**NAB6 (RNA-binding protein NAB6) in Saccharomyces cerevisiae**

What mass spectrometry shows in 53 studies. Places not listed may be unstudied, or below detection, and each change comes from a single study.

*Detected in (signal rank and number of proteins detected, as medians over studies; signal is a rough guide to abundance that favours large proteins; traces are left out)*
  cultured cells | rank 1500 of 3700 (44 studies, middle half 1200 to 1800)

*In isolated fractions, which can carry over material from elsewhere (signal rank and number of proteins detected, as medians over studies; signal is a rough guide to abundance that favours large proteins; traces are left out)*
  cultured cells, chromatin | rank 720 of 4300 (2 studies, 370 to 1100)
  cultured cells, ribosomes | rank 520 of 1900 (1 study)

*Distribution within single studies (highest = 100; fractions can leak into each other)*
  fractions of cultured cells: 1,000 g pellet 100, 3,000 g pellet 86, 6,000 g pellet 81, 78,000 g pellet 70, down to cytosol 3

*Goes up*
  Saccharomyces cerevisiae cells; 37 °C for 60 min vs 25 °C, Hsf1-depleted Msn2/4-deleted cells: 2.8× (n=3)

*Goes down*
  soluble fraction of Saccharomyces cerevisiae cultures; 46 °C for 30 min vs 25 °C: quantified only in 25 °C (n=3)
  BY4741 yeast cells; NatB catalytic subunit (naa20) knockout vs wild type, both in synthetic complete medium at 30 °C: 1.9× (n=4)
  Saccharomyces cerevisiae cells; 42 °C for 60 min vs 25 °C, wild type: quantified only in WT soluble 25C (n=3)
  clarified lysate of Saccharomyces cerevisiae BY4742 cells from log-phase culture; desiccated and rehydrated soluble fraction vs total lysate: 2.2× (n=3)
  whole cells of Saccharomyces cerevisiae strain BY4741; oleate vs glucose as carbon source: 1.6× (n=4)

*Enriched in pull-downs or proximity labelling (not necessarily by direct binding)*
  GFP-trap pull-downs from Saccharomyces cerevisiae W303 cells; Mcm4-GFP pull-down vs untagged control, both untreated: 2.9× (n=4)
  GFP-trap pull-downs from Saccharomyces cerevisiae W303 cells; Mcm4-GFP pull-down vs untagged control, both with MMS: 6× (n=3)
  TAP pull-downs from Saccharomyces cerevisiae BY4741 cells grown in YPD; Prp43-TAP pull-down vs untagged control pull-down: quantified only in Prp43-TAP (n=4)

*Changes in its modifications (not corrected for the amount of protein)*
  S1040 phosphorylation (Q03735): Saccharomyces cerevisiae cells grown in synthetic dextrose complete medium; rapamycin for 1 h vs untreated, in npr1 deletion cells: 1.6× higher (n=3)
  S1040 phosphorylation (Q03735): Saccharomyces cerevisiae wild-type cells grown in synthetic dextrose complete medium; nitrogen starvation vs exponential growth, wild type: 2.2× lower (n=6)
  S1057 phosphorylation (Q03735): Saccharomyces cerevisiae cells grown in synthetic dextrose complete medium; rapamycin for 1 h vs untreated, in npr1 deletion cells: 1.7× higher (n=3)
  S1060 phosphorylation (Q03735): Saccharomyces cerevisiae cells grown in synthetic dextrose complete medium; rapamycin for 1 h vs untreated, in npr1 deletion cells: 1.9× higher (n=3)
  S448 phosphorylation (Q03735): Saccharomyces cerevisiae wild-type cells grown in synthetic dextrose complete medium; nitrogen starvation vs exponential growth, wild type: 2.8× lower (n=6)
  S448 phosphorylation (Q03735): Saccharomyces cerevisiae BY4741 cells; starvation vs exponential growth: 7.8× lower (n=2)
  S449 phosphorylation (Q03735): Saccharomyces cerevisiae wild-type cells grown in synthetic dextrose complete medium; nitrogen starvation vs exponential growth, wild type: 1.7× higher (n=6)
  S464 phosphorylation (Q03735): Saccharomyces cerevisiae BY4741 cells; starvation vs exponential growth: 1.5× higher (n=2)
  S881 phosphorylation (Q03735): Saccharomyces cerevisiae wild-type cells grown in synthetic dextrose complete medium; nitrogen starvation vs exponential growth, wild type: 1.5× lower (n=6)
  T1058 phosphorylation (Q03735): Saccharomyces cerevisiae wild-type cells grown in synthetic dextrose complete medium; nitrogen starvation vs exponential growth, wild type: 1.8× lower (n=6)
  T1069 phosphorylation (Q03735): Saccharomyces cerevisiae cells grown in synthetic dextrose complete medium; rapamycin for 1 h vs untreated, in npr1 deletion cells: 1.5× higher (n=3)
  T1069 phosphorylation (Q03735): Saccharomyces cerevisiae wild-type cells grown in synthetic dextrose complete medium; nitrogen starvation vs exponential growth, wild type: 2.7× lower (n=6)
  T550 phosphorylation (Q03735): Saccharomyces cerevisiae cells grown in SD medium; 8 days of starvation vs exponential growth, both untreated: quantified only in day 8 untreated (n=3)